ILKAP (ILK associated serine/threonine phosphatase), Sus scrofa [A0A287AVD8]

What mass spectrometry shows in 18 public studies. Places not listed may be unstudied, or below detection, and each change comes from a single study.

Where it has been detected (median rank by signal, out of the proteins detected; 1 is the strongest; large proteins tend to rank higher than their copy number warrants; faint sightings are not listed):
  peripheral blood mononuclear cells: rank 970 of 2800 (1 study)
  granulosa cells: rank 1200 of 3700 (2 studies, 900 to 1500)
  pancreatic ductal organoids: rank 1800 of 8300 (1 study)
  pancreas: rank 1700 of 6500 (2 studies)
  jejunum: rank 1400 of 3500 (1 study)
  lung: rank 2000 of 4600 (1 study)
  left ventricle: rank 2200 of 5000 (1 study)
  longissimus dorsi muscle: rank 2200 of 5100 (1 study)
  endometrium: rank 2300 of 5100 (1 study)
  lung: rank 2600 of 6100 (1 study)
  airway leukocytes: rank 1700 of 2400 (1 study)
  stomach fundus: rank 1700 of 2400 (1 study)
  right ventricle: rank 2400 of 5000 (1 study)
  right atrium: rank 2500 of 5200 (1 study)
  liver: rank 2700 of 5600 (1 study)
  left atrium: rank 2600 of 5200 (1 study)
  pituitary gland: rank 3100 of 6400 (1 study)
  anterior pituitary cells: rank 3200 of 6400 (1 study)
  duodenum: rank 2400 of 3500 (1 study)

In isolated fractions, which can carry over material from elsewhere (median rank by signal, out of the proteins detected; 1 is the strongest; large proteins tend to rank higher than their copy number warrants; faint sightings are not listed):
  breast, decellularized extracellular matrix: rank 170 of 1300 (1 study)

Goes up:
  backfat of Ningxiang barrow pigs | 360 days vs 60 days of age | 1.4-fold (n=3)